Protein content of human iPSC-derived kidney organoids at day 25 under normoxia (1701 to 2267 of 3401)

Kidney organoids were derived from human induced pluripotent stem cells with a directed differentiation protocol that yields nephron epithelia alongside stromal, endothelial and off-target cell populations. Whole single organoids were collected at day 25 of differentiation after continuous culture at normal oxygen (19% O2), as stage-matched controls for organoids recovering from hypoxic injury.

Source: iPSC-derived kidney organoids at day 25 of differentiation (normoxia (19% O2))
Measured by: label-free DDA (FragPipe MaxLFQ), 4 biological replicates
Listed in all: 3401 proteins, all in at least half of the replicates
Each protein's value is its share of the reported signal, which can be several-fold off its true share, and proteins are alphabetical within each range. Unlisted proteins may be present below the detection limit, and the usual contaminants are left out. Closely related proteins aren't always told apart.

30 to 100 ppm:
Alpha- and gamma-adaptin-binding protein p34 (AAGAB); ATP-binding cassette sub-family F member 1 (ABCF1); Palmitoyl-protein thioesterase ABHD10, mitochondrial (ABHD10); Abl interactor 1 (ABI1); Costars family protein ABRACL (ABRACL); Short-chain specific acyl-CoA dehydrogenase, mitochondrial (ACADS); Cytosolic acyl coenzyme A thioester hydrolase (ACOT7); Lysosomal acid phosphatase (ACP2); Medium-chain acyl-CoA ligase ACSF2, mitochondrial (ACSF2); Fatty acid CoA ligase Acsl3 (ACSL3); Acetyl-coenzyme A synthetase, cytoplasmic (ACSS2); Disintegrin and metalloproteinase domain-containing protein 10 (ADAM10); Activity-dependent neuroprotector homeobox protein (ADNP); ADP-ribosylhydrolase ARH3 (ADPRS); Adenylosuccinate lyase (ADSL); Arf-GAP domain and FG repeat-containing protein 1 (AGFG1); Transcription factor Gibbin (AHDC1); Allograft inflammatory factor 1 (AIF1); Allograft inflammatory factor 1-like (AIF1L); Adenylate kinase 4, mitochondrial (AK4); A-kinase anchor protein 17A (AKAP17A).
Aldehyde dehydrogenase X, mitochondrial (ALDH1B1); Aldehyde dehydrogenase family 3 member A2 (ALDH3A2); Succinate-semialdehyde dehydrogenase, mitochondrial (ALDH5A1); AMP deaminase 2 (AMPD2); AP-1 complex subunit beta-1 (AP1B1); AP-1 complex subunit mu-1 (AP1M1); AP-2 complex subunit alpha-1 (AP2A1); AP-2 complex subunit alpha-2 (AP2A2); AP-3 complex subunit sigma-1 (AP3S1); Apolipoprotein E (APOE); Amyloid-beta precursor protein (APP); ADP-ribosylation factor 6 (ARF6); ADP-ribosylation factor GTPase-activating protein 1 (ARFGAP1); ADP-ribosylation factor GTPase-activating protein 2 (ARFGAP2); ADP-ribosylation factor GTPase-activating protein 3 (ARFGAP3); Arfaptin-1 (ARFIP1); Arginine and glutamate-rich protein 1 (ARGLU1); ADP-ribosylation factor-like protein 2-binding protein (ARL2BP); Actin-related protein 2/3 complex subunit 1B (ARPC1B); Arpin (ARPIN); Arylsulfatase B (ARSB).
Set1/Ash2 histone methyltransferase complex subunit ASH2 (ASH2L); Activating transcription factor 7-interacting protein 1 (ATF7IP); Sodium/potassium-transporting ATPase subunit beta-3 (ATP1B3); Plasma membrane calcium-transporting ATPase 1 (ATP2B1); ATP synthase F(1) complex subunit gamma, mitochondrial (ATP5F1C); ATP synthase F(0) complex subunit f, mitochondrial (ATP5MF); Renin receptor (ATP6AP2); V-type proton ATPase subunit d 1 (ATP6V0D1); V-type proton ATPase subunit H (ATP6V1H); Ataxin-7-like protein 3B (ATXN7L3B); Branched-chain-amino-acid aminotransferase, mitochondrial (BCAT2); BET1 homolog (BET1); Serine hydrolase BPHL (BPHL); 3'(2'),5'-bisphosphate nucleotidase 1 (BPNT1); Protein BRICK1 (BRK1); Bone marrow stromal antigen 2 (BST2); Protein BUD31 homolog (BUD31); UPF0696 protein C11orf68 (C11orf68); UPF0598 protein C8orf82 (C8orf82); Calcium-binding protein 39 (CAB39); Cell adhesion molecule 4 (CADM4).
Caspase-6 (CASP6); Core-binding factor subunit beta (CBFB); Coiled-coil domain-containing protein 12 (CCDC12); PAT complex subunit CCDC47 (CCDC47); CD2-associated protein (CD2AP); CD2 antigen cytoplasmic tail-binding protein 2 (CD2BP2); CD59 glycoprotein (CD59); Cdc42 effector protein 1 (CDC42EP1); Cdc42 effector protein 4 (CDC42EP4); Cyclin-dependent kinase 11B (CDK11B); CDK5 regulatory subunit-associated protein 3 (CDK5RAP3); CDKN2A-interacting protein (CDKN2AIP); Ceramide synthase 2 (CERS2); CGG triplet repeat-binding protein 1 (CGGBP1); Mitochondrial intermembrane space import and assembly protein 40 (CHCHD4); Charged multivesicular body protein 6 (CHMP6); Cysteine and histidine-rich domain-containing protein 1 (CHORDC1); Probable cytosolic iron-sulfur protein assembly protein CIAO1 (CIAO1); Cytosolic iron-sulfur assembly component 2B (CIAO2B); Clathrin interactor 1 (CLINT1); CAP-Gly domain-containing linker protein 2 (CLIP2).
ATP-dependent Clp protease proteolytic subunit, mitochondrial (CLPP); Carboxymethylenebutenolidase homolog (CMBL); CCR4-NOT transcription complex subunit 2 (CNOT2); CCR4-NOT transcription complex subunit 3 (CNOT3); Bifunctional coenzyme A synthase (COASY); Collagen alpha-1(V) chain (COL5A1); Procollagen galactosyltransferase 1 (COLGALT1); COMM domain-containing protein 9 (COMMD9); Carboxypeptidase D (CPD); Cleavage and polyadenylation specificity factor subunit 2 (CPSF2); Cleavage and polyadenylation specificity factor subunit 3 (CPSF3); Probable serine carboxypeptidase CPVL (CPVL); Casein kinase II subunit alpha' (CSNK2A2); Chondroitin sulfate proteoglycan 4 (CSPG4); Cleavage stimulation factor subunit 1 (CSTF1); Cleavage stimulation factor subunit 3 (CSTF3); Beta-catenin-like protein 1 (CTNNBL1); CTP synthase 1 (CTPS1); CTP synthase 2 (CTPS2); Cubilin (CUBN); Cullin-3 (CUL3).
Dachshund homolog 1 (DACH1); Dystroglycan 1 (DAG1); Protocadherin-16 (DCHS1); mRNA-decapping enzyme 1A (DCP1A); Deoxycytidylate deaminase (DCTD); Dynactin subunit 3 (DCTN3); Dynactin subunit 4 (DCTN4); Dynactin subunit 6 (DCTN6); ATP-dependent RNA helicase DDX18 (DDX18); ATP-dependent RNA helicase DDX19A (DDX19A); Probable ATP-dependent RNA helicase DDX23 (DDX23); ATP-dependent RNA helicase DDX39A (DDX39A); Deoxyribose-phosphate aldolase (DERA); Diablo IAP-binding mitochondrial protein (DIABLO); Dihydrolipoyllysine-residue acetyltransferase component of pyruvate dehydrogenase complex, mitochondrial (DLAT); DnaJ homolog subfamily C member 7 (DNAJC7); DNA (cytosine-5)-methyltransferase 3A (DNMT3A); Dedicator of cytokinesis protein 7 (DOCK7); Dihydropyrimidinase-related protein 4 (DPYSL4); Dihydropyrimidinase-related protein 5 (DPYSL5); Dr1-associated corepressor (DRAP1).
Developmentally-regulated GTP-binding protein 1 (DRG1); Desmoglein-2 (DSG2); Dual specificity protein phosphatase 3 (DUSP3); Enoyl-CoA hydratase domain-containing protein 3, mitochondrial (ECHDC3); Enhancer of mRNA-decapping protein 4 (EDC4); Early endosome antigen 1 (EEA1); EGF-containing fibulin-like extracellular matrix protein 2 (EFEMP2); EF-hand domain-containing protein D2 (EFHD2); EH domain-containing protein 1 (EHD1); Translation initiation factor eIF2B subunit epsilon (EIF2B5); Eukaryotic translation initiation factor 4 gamma 2 (EIF4G2); EMILIN-3 (EMILIN3); Protein enabled homolog (ENAH); Band 4.1-like protein 5 (EPB41L5); Ephrin type-B receptor 3 (EPHB3); Bifunctional epoxide hydrolase 2 (EPHX2); EPM2A-interacting protein 1 (EPM2AIP1); Epiplakin (EPPK1); Epidermal growth factor receptor substrate 15-like 1 (EPS15L1); Epidermal growth factor receptor kinase substrate 8-like protein 2 (EPS8L2); Endoplasmic reticulum aminopeptidase 1 (ERAP1).
Erbin (ERBIN); ELKS/Rab6-interacting/CAST family member 1 (ERC1); ERI1 exoribonuclease 3 (ERI3); Erlin-1 (ERLIN1); ERO1-like protein alpha (ERO1A); Extended synaptotagmin-1 (ESYT1); Exosome complex component RRP40 (EXOSC3); Exosome complex component RRP41 (EXOSC4); Exosome complex component MTR3 (EXOSC6); Junctional adhesion molecule A (F11R); Fatty acid-binding protein, heart (FABP3); FAS-associated factor 2 (FAF2); Fumarylacetoacetase (FAH); Protein NOXP20 (FAM114A1); Protein FAM136A (FAM136A); Phenylalanine--tRNA ligase alpha subunit (FARSA); Squalene synthase (FDFT1); Fermitin family homolog 2 (FERMT2); Peptidyl-prolyl cis-trans isomerase FKBP5 (FKBP5); Protein flightless-1 homolog (FLII); Flotillin-2 (FLOT2).
Leucine-rich repeat transmembrane protein FLRT3 (FLRT3); Fibromodulin (FMOD); Fragile X messenger ribonucleoprotein 1 (FMR1); Extracellular matrix organizing protein FRAS1 (FRAS1); FRAS1-related extracellular matrix protein 1 (FREM1); Follistatin-related protein 1 (FSTL1); Alpha-ketoglutarate-dependent dioxygenase FTO (FTO); pre-rRNA 2'-O-ribose RNA methyltransferase FTSJ3 (FTSJ3); Frataxin, mitochondrial (FXN); RNA-binding protein FXR2 (FXR2); GA-binding protein alpha chain (GABPA); Large ribosomal subunit protein mL64 (GADD45GIP1); Galactocerebrosidase (GALC); UDP-glucose 4-epimerase (GALE); Guanidinoacetate N-methyltransferase (GAMT); H/ACA ribonucleoprotein complex subunit 1 (GAR1); Glutamine amidotransferase-like class 1 domain-containing protein 1 (GATD1); Lysosomal acid glucosylceramidase (GBA1); Grancalcin (GCA); 2-amino-3-ketobutyrate coenzyme A ligase, mitochondrial (GCAT); GTP cyclohydrolase 1 feedback regulatory protein (GCHFR).
GDP-L-fucose synthase (GFUS); Alpha-galactosidase A (GLA); Golgi apparatus protein 1 (GLG1); Mannose-1-phosphate guanylyltransferase catalytic subunit beta (GMPPB); Guanine nucleotide-binding protein G(i) subunit alpha-1 (GNAI1); Guanine nucleotide-binding protein G(q) subunit alpha (GNAQ); Guanine nucleotide-binding protein G(I)/G(S)/G(O) subunit gamma-2 (GNG2); Guanine nucleotide-binding protein-like 3 (GNL3); G-patch domain and KOW motifs-containing protein (GPKOW); COP9 signalosome complex subunit 1 (GPS1); Glutamate-rich WD repeat-containing protein 1 (GRWD1); Gasdermin-E (GSDME); Glycogen synthase kinase-3 alpha (GSK3A); Transcription initiation factor IIA subunit 1 (GTF2A1); General transcription factor IIF subunit 1 (GTF2F1); General transcription factor IIF subunit 2 (GTF2F2); General transcription factor 3C polypeptide 4 (GTF3C4); General transcription factor 3C polypeptide 5 (GTF3C5); GTP-binding protein 1 (GTPBP1); Glycogen [starch] synthase, muscle (GYS1); Hydroxyacylglutathione hydrolase, mitochondrial (HAGH).
Histone acetyltransferase type B catalytic subunit (HAT1); Protein deacetylase HDAC6 (HDAC6); Haloacid dehalogenase-like hydrolase domain-containing protein 3 (HDHD3); E3 ubiquitin-protein ligase HECTD1 (HECTD1); Beta-hexosaminidase subunit alpha (HEXA); Hepatocyte growth factor-regulated tyrosine kinase substrate (HGS); 3-hydroxyisobutyryl-CoA hydrolase, mitochondrial (HIBCH); Hexokinase-1 (HK1); HLA class I histocompatibility antigen, A alpha chain (HLA-A); High mobility group protein 20A (HMG20A); Protein Hook homolog 3 (HOOK3); Homeobox protein Hox-A10 (HOXA10); 17S U2 SnRNP complex component HTATSF1 (HTATSF1); Huntingtin-interacting protein K (HYPK); Isoleucine--tRNA ligase, mitochondrial (IARS2); Isocitrate dehydrogenase [NAD] subunit alpha, mitochondrial (IDH3A); Cation-independent mannose-6-phosphate receptor (IGF2R); Integrin-linked kinase-associated serine/threonine phosphatase 2C (ILKAP); 2-hydroxyacyl-CoA lyase 2 (ILVBL); Importin-9 (IPO9); Ras GTPase-activating-like protein IQGAP2 (IQGAP2).
Immunity-related GTPase family Q protein (IRGQ); Ubiquitin-like protein ISG15 (ISG15); Isochorismatase domain-containing protein 2 (ISOC2); IST1 homolog (IST1); Lysine-specific demethylase 3B (KDM3B); Alpha-ketoglutarate dehydrogenase component 4 (KGD4); Kin of IRRE-like protein 1 (KIRREL1); Kinesin light chain 1 (KLC1); Kinesin light chain 4 (KLC4); Importin subunit alpha-1 (KPNA2); Importin subunit alpha-7 (KPNA6); GTPase KRas (KRAS); Kynurenine--oxoglutarate transaminase 3 (KYAT3); Ragulator complex protein LAMTOR2 (LAMTOR2); LEM domain-containing protein 2 (LEMD2); RNA polymerase-associated protein LEO1 (LEO1); DNA ligase 3 (LIG3); Protein lin-7 homolog C (LIN7C); Lethal(2) giant larvae protein homolog 1 (LLGL1); LIM and cysteine-rich domains protein 1 (LMCD1); Lipoma-preferred partner (LPP).
Protein LRATD2 (LRATD2); Alpha-2-macroglobulin receptor-associated protein (LRPAP1); Leucine-rich repeat-containing protein 57 (LRRC57); Limbic system-associated membrane protein (LSAMP); U6 snRNA-associated Sm-like protein LSm1 (LSM1); Protein LSM14 homolog B (LSM14B); U6 snRNA-associated Sm-like protein LSm5 (LSM5); Lanosterol synthase (LSS); Complex III assembly factor LYRM7 (LYRM7); Leucine zipper transcription factor-like protein 1 (LZTFL1); Cation-dependent mannose-6-phosphate receptor (M6PR); Protein mab-21-like 2 (MAB21L2); Microtubule-actin cross-linking factor 1, isoforms 1/2/3/4/5 (MACF1); Microtubule-associated protein 1 light chain 3 alpha (MAP1LC3A); Microtubule-associated protein 1S (MAP1S); Microtubule-associated protein 2 (MAP2); Microtubule-associated protein RP/EB family member 2 (MAPRE2); Mitochondrial antiviral-signaling protein (MAVS); Methyl-CpG-binding domain protein 2 (MBD2); Methyl-CpG-binding domain protein 3 (MBD3); NAD-dependent malic enzyme, mitochondrial (ME2).
Histone-lysine N-methyltransferase MECOM (MECOM); Methyl-CpG-binding protein 2 (MECP2); RNA N(6)-adenosine-methyltransferase METTL16 (METTL16); N(6)-adenosine-methyltransferase catalytic subunit METTL3 (METTL3); Methylated-DNA--protein-cysteine methyltransferase (MGMT); Glutathione S-transferase 3, mitochondrial (MGST3); Neprilysin (MME); Matrix metalloproteinase-14 (MMP14); MOB-like protein phocein (MOB4); Helicase MOV-10 (MOV10); Double-strand break repair protein MRE11 (MRE11); Large ribosomal subunit protein bL17m (MRPL17); Large ribosomal subunit protein bL32m (MRPL32); Large ribosomal subunit protein mL46 (MRPL46); Large ribosomal subunit protein mL49 (MRPL49); Small ribosomal subunit protein mS25 (MRPS25); RNA-binding protein Musashi homolog 1 (MSI1); Metastasis-associated protein MTA2 (MTA2); Exosome RNA helicase MTR4 (MTREX); Major vault protein (MVP); c-Myc-binding protein (MYCBP).
Myosin-14 (MYH14); Myosin light chain 6B (MYL6B); Unconventional myosin-Ib (MYO1B); Nicotinate phosphoribosyltransferase (NAPRT); RNA cytidine acetyltransferase (NAT10); Neurocalcin-delta (NCALD); Nuclear cap-binding protein subunit 2 (NCBP2); Nuclear cap-binding protein subunit 3 (NCBP3); Nck-associated protein 1 (NCKAP1); Nicastrin (NCSTN); NADH dehydrogenase [ubiquinone] 1 alpha subcomplex assembly factor 2 (NDUFAF2); NADH dehydrogenase [ubiquinone] 1 alpha subcomplex assembly factor 3 (NDUFAF3); NADH dehydrogenase [ubiquinone] 1 beta subcomplex subunit 11, mitochondrial (NDUFB11); NADH dehydrogenase [ubiquinone] 1 beta subcomplex subunit 3 (NDUFB3); NADH dehydrogenase [ubiquinone] 1 beta subcomplex subunit 7 (NDUFB7); NADH dehydrogenase [ubiquinone] 1 beta subcomplex subunit 8, mitochondrial (NDUFB8); NADH dehydrogenase [ubiquinone] 1 beta subcomplex subunit 9 (NDUFB9); NADH dehydrogenase [ubiquinone] iron-sulfur protein 4, mitochondrial (NDUFS4); NADH dehydrogenase [ubiquinone] iron-sulfur protein 5 (NDUFS5); Nectin-2 (NECTIN2); Negative elongation factor B (NELFB).
Negative elongation factor C/D (NELFCD); NHL repeat-containing protein 2 (NHLRC2); H/ACA ribonucleoprotein complex subunit 2 (NHP2); 28S rRNA (cytosine(4447)-C(5))-methyltransferase (NOP2); Podocin (NPHS2); Nuclear protein localization protein 4 homolog (NPLOC4); Nucleoplasmin-3 (NPM3); Ribosyldihydronicotinamide dehydrogenase [quinone] (NQO2); Vesicle-fusing ATPase (NSF); Cancer-related nucleoside-triphosphatase (NTPCR); Cytosolic Fe-S cluster assembly factor NUBP1 (NUBP1); Nucleobindin-2 (NUCB2); NudC domain-containing protein 1 (NUDCD1); Tudor-interacting repair regulator protein (NUDT16L1); Bis(5'-nucleosyl)-tetraphosphatase [asymmetrical] (NUDT2); Diphosphoinositol polyphosphate phosphohydrolase 1 (NUDT3); ADP-ribose pyrophosphatase, mitochondrial (NUDT9); Nucleoporin NUP35 (NUP35); Nucleoporin Nup43 (NUP43); Nucleoporin p58/p45 (NUP58); OCIA domain-containing protein 1 (OCIAD1).
Prolyl 3-hydroxylase 1 (P3H1); Prolyl 3-hydroxylase 3 (P3H3); 4'-phosphopantetheine phosphatase (PANK4); Alpha-parvin (PARVA); Paired box protein Pax-8 (PAX8); Pre-B-cell leukemia transcription factor 1 (PBX1); Phosphoenolpyruvate carboxykinase [GTP], mitochondrial (PCK2); Programmed cell death protein 10 (PDCD10); Retinal rod rhodopsin-sensitive cGMP 3',5'-cyclic phosphodiesterase subunit delta (PDE6D); PDZ and LIM domain protein 4 (PDLIM4); Sister chromatid cohesion protein PDS5 homolog A (PDS5A); Na(+)/H(+) exchange regulatory cofactor NHE-RF3 (PDZK1); Peflin (PEF1); Xaa-Pro dipeptidase (PEPD); Phosphoacetylglucosamine mutase (PGM3); Polyhomeotic-like protein 2 (PHC2); PHD finger protein 6 (PHF6); PIH1 domain-containing protein 1 (PIH1D1); Phosphatidylinositol 5-phosphate 4-kinase type-2 beta (PIP4K2B); PITH domain-containing protein 1 (PITHD1); Phosphatidylinositol transfer protein alpha isoform (PITPNA).
Phosphatidylinositol transfer protein beta isoform (PITPNB); Putative phospholipase B-like 2 (PLBD2); 1-phosphatidylinositol 4,5-bisphosphate phosphodiesterase gamma-1 (PLCG1); Multifunctional procollagen lysine hydroxylase and glycosyltransferase LH3 (PLOD3); Plexin-B2 (PLXNB2); Protein PML (PML); Mitochondrial-processing peptidase subunit alpha (PMPCA); Phosphomevalonate kinase (PMVK); Bifunctional polynucleotide phosphatase/kinase (PNKP); Pyridoxine-5'-phosphate oxidase (PNPO); GDP-fucose protein O-fucosyltransferase 1 (POFUT1); Protein O-glucosyltransferase 3 (POGLUT3); DNA-directed RNA polymerase II subunit RPB4 (POLR2D); DNA-directed RNA polymerases I, II, and III subunit RPABC1 (POLR2E); NADPH--cytochrome P450 reductase (POR); POTE ankyrin domain family member J (POTEJ); Amidophosphoribosyltransferase (PPAT); Peptidyl-prolyl cis-trans isomerase-like 1 (PPIL1); Protein phosphatase 1A (PPM1A); Protein phosphatase 1B (PPM1B); Protein phosphatase 1 regulatory subunit 12A (PPP1R12A).
Serine/threonine-protein phosphatase 4 catalytic subunit (PPP4C); Serine/threonine-protein phosphatase 4 regulatory subunit 2 (PPP4R2); Serine/threonine-protein phosphatase 4 regulatory subunit 3A (PPP4R3A); Peptidylprolyl isomerase domain and WD repeat-containing protein 1 (PPWD1); PRA1 family protein 2 (PRAF2); 5'-AMP-activated protein kinase catalytic subunit alpha-1 (PRKAA1); Protein arginine N-methyltransferase 5 (PRMT5); Serine/threonine-protein kinase PRP4 homolog (PRP4K); U4/U6 small nuclear ribonucleoprotein Prp31 (PRPF31); Phosphoribosyl pyrophosphate synthase-associated protein 1 (PRPSAP1); Phosphoribosyl pyrophosphate synthase-associated protein 2 (PRPSAP2); Protein PRRC1 (PRRC1); Protein PRRC2C (PRRC2C); 26S proteasome non-ATPase regulatory subunit 8 (PSMD8); 26S proteasome non-ATPase regulatory subunit 9 (PSMD9); Proteasome inhibitor PI31 subunit (PSMF1); Phosphoserine phosphatase (PSPH); Prostacyclin synthase (PTGIS); Focal adhesion kinase 1 (PTK2); Pleiotrophin (PTN); Tyrosine-protein phosphatase non-receptor type 11 (PTPN11).
Receptor-type tyrosine-protein phosphatase O (PTPRO); Putative peptidyl-tRNA hydrolase PTRHD1 (PTRHD1); Pumilio homolog 1 (PUM1); Transcriptional regulator QRICH1 (QRICH1); Ras-related protein Rab-21 (RAB21); Ras-related protein Rab-23 (RAB23); Ras-related protein Rab-5A (RAB5A); Ras-related protein Rab-6D (RAB6D); UV excision repair protein RAD23 homolog A (RAD23A); Ankycorbin (RAI14); RNA guanine-N7 methyltransferase activating subunit (RAMAC); Ras-related protein Rap-2a (RAP2A); Ribonucleoprotein PTB-binding 1 (RAVER1); Pre-mRNA-splicing factor RBM22 (RBM22); Reticulocalbin-3 (RCN3); Retinol dehydrogenase 11 (RDH11); Receptor expression-enhancing protein 5 (REEP5); Transcription factor p65 (RELA); Replication factor C subunit 4 (RFC4); GTP-binding protein Rheb (RHEB); Rho-related GTP-binding protein RhoG (RHOG).
Chaperone Ric-8A (RIC8A); E3 ubiquitin-protein ligase RING1 (RING1); Ribonuclease H2 subunit C (RNASEH2C); E3 ubiquitin-protein ligase RNF114 (RNF114); E3 ubiquitin-protein ligase BRE1B (RNF40); mRNA cap guanine-N(7) methyltransferase (RNMT); Large ribosomal subunit protein eL33 (RPL35A); Regulation of nuclear pre-mRNA domain-containing protein 1A (RPRD1A); Ribosomal protein S6 kinase alpha-3 (RPS6KA3); RNA polymerase-associated protein RTF1 homolog (RTF1); Reticulon-3 (RTN3); RING1 and YY1-binding protein (RYBP); Scaffold attachment factor B2 (SAFB2); SAP30-binding protein (SAP30BP); Serine--tRNA ligase, mitochondrial (SARS2); Ribosome maturation protein SBDS (SBDS); Splicing factor, arginine/serine-rich 19 (SCAF1); Secretory carrier-associated membrane protein 1 (SCAMP1); Secretory carrier-associated membrane protein 3 (SCAMP3); Sec1 family domain-containing protein 1 (SCFD1); Selenocysteine lyase (SCLY).
Protein scribble homolog (SCRIB); Syndecan-3 (SDC3); Syndecan-4 (SDC4); Syntenin-1 (SDCBP); Stromal cell-derived factor 2 (SDF2); 45 kDa calcium-binding protein (SDF4); SEC23-interacting protein (SEC23IP); Protein transport protein Sec24D (SEC24D); Septin-5 (SEPTIN5); Septin-8 (SEPTIN8); Serpin B6 (SERPINB6); Serpin B9 (SERPINB9); Splicing factor 3B subunit 5 (SF3B5); Sphingosine-1-phosphate lyase 1 (SGPL1); Endophilin-B2 (SH3GLB2); Sedoheptulokinase (SHPK); Sialate O-acetylesterase (SIAE); NAD-dependent protein deacylase sirtuin-5, mitochondrial (SIRT5); Mitochondrial adenyl nucleotide antiporter SLC25A24 (SLC25A24); SLC35A4 upstream open reading frame protein (SLC35A4); Amino acid transporter heavy chain SLC3A2 (SLC3A2).
Choline transporter-like protein 2 (SLC44A2); SWI/SNF-related matrix-associated actin-dependent regulator of chromatin subfamily A member 5 (SMARCA5); SWI/SNF-related matrix-associated actin-dependent regulator of chromatin subfamily D member 1 (SMARCD1); Sorting nexin-12 (SNX12); Transcription factor Sp1 (SP1); Sperm-associated antigen 7 (SPAG7); C-Jun-amino-terminal kinase-interacting protein 4 (SPAG9); Signal peptidase complex subunit 2 (SPCS2); Signal peptidase complex subunit 3 (SPCS3); Spectrin beta chain, non-erythrocytic 2 (SPTBN2); Serine palmitoyltransferase 1 (SPTLC1); Proto-oncogene tyrosine-protein kinase Src (SRC); Spermidine synthase (SRM); Signal recognition particle subunit SRP68 (SRP68); Signal recognition particle subunit SRP72 (SRP72); Signal recognition particle receptor subunit beta (SRPRB); RNA polymerase II subunit A C-terminal domain phosphatase SSU72 (SSU72); Signal transducer and activator of transcription 1-alpha/beta (STAT1); Signal transducer and activator of transcription 3 (STAT3); Double-stranded RNA-binding protein Staufen homolog 1 (STAU1); Serine/threonine-protein kinase 24 (STK24).
Stomatin-like protein 2, mitochondrial (STOML2); Striatin-3 (STRN3); Striatin-4 (STRN4); Succinate--CoA ligase [ADP-forming] subunit beta, mitochondrial (SUCLA2); Inactive C-alpha-formylglycine-generating enzyme 2 (SUMF2); Small ubiquitin-related modifier 1 (SUMO1); Nesprin-2 (SYNE2); Synaptojanin-2-binding protein (SYNJ2BP); TBC1 domain family member 9B (TBC1D9B); Tubulin-specific chaperone D (TBCD); Transducin beta-like protein 2 (TBL2); Transcription elongation factor A protein-like 4 (TCEAL4); Telomeric repeat-binding factor 2-interacting protein 1 (TERF2IP); Testis-expressed protein 10 (TEX10); Transforming growth factor-beta-induced protein ig-h3 (TGFBI); THO complex subunit 1 (THOC1); Thimet oligopeptidase (THOP1); Thrombospondin type-1 domain-containing protein 7A (THSD7A); Thymocyte nuclear protein 1 (THYN1); Nucleolysin TIAR (TIAL1); Mitochondrial import inner membrane translocase subunit Tim9 (TIMM9).
TIP41-like protein (TIPRL); Tight junction protein 2 (TJP2); Transducin-like enhancer protein 1 (TLE1); Talin-2 (TLN2); Translation machinery-associated protein 16 (TMA16); Translation machinery-associated protein 7 (TMA7); Transmembrane emp24 domain-containing protein 1 (TMED1); Transmembrane emp24 domain-containing protein 2 (TMED2); Transmembrane emp24 domain-containing protein 5 (TMED5); Transmembrane protein 119 (TMEM119); Transmembrane protein 263 (TMEM263); Target of Myb1 membrane trafficking protein (TOM1); Mitochondrial import receptor subunit TOM20 homolog (TOMM20); Mitochondrial import receptor subunit TOM34 (TOMM34); Tumor protein D52 (TPD52); Tripeptidyl-peptidase 2 (TPP2); Heat shock protein 75 kDa, mitochondrial (TRAP1); Trafficking protein particle complex subunit 3 (TRAPPC3); Thyroid receptor-interacting protein 11 (TRIP11); Thyroid receptor-interacting protein 6 (TRIP6); Elongation factor Ts, mitochondrial (TSFM).
Tumor susceptibility gene 101 protein (TSG101); Tetratricopeptide repeat protein 38 (TTC38); Tubulin gamma-1 chain (TUBG1); Twinfilin-1 (TWF1); Ubiquitin-conjugating enzyme E2 A (UBE2A); Ubiquitin-protein ligase E3A (UBE3A); Ubiquitin-like domain-containing CTD phosphatase 1 (UBLCP1); Ubiquitin carboxyl-terminal hydrolase isozyme L5 (UCHL5); Ubiquitin recognition factor in ER-associated degradation protein 1 (UFD1); E3 UFM1-protein ligase 1 (UFL1); Uridine 5'-monophosphate synthase (UMPS); Protein unc-119 homolog B (UNC119B); Protein unc-45 homolog A (UNC45A); RING finger protein unkempt homolog (UNK); Ubiquinol-cytochrome c reductase complex assembly factor 2 (UQCC2); General vesicular transport factor p115 (USO1); Protein VAC14 homolog (VAC14); Vesicle-associated membrane protein 3 (VAMP3); Vasorin (VASN); Vasodilator-stimulated phosphoprotein (VASP); Vacuolar protein-sorting-associated protein 25 (VPS25).
Vacuolar protein sorting-associated protein 26A (VPS26A); Vacuolar protein sorting-associated protein 28 homolog (VPS28); Vacuolar protein sorting-associated protein 4A (VPS4A); Serine/threonine-protein kinase VRK1 (VRK1); von Willebrand factor A domain-containing protein 1 (VWA1); Actin-binding protein WASF2 (WASF2); WW domain-binding protein 11 (WBP11); WD repeat and FYVE domain-containing protein 1 (WDFY1); WD repeat-containing protein 18 (WDR18); Methylosome protein WDR77 (WDR77); Pre-mRNA-splicing regulator WTAP (WTAP); Exportin-7 (XPO7); YTH domain-containing family protein 3 (YTHDF3); Zinc finger CCCH domain-containing protein 11A (ZC3H11A); Zinc finger CCCH domain-containing protein 15 (ZC3H15); Zinc finger CCCH domain-containing protein 18 (ZC3H18); Zinc finger CCCH domain-containing protein 4 (ZC3H4); Zinc finger CCCH-type antiviral protein 1-like (ZC3HAV1L); Zinc finger CCHC domain-containing protein 3 (ZCCHC3); Zinc finger MYM-type protein 3 (ZMYM3); Zinc finger protein 362 (ZNF362).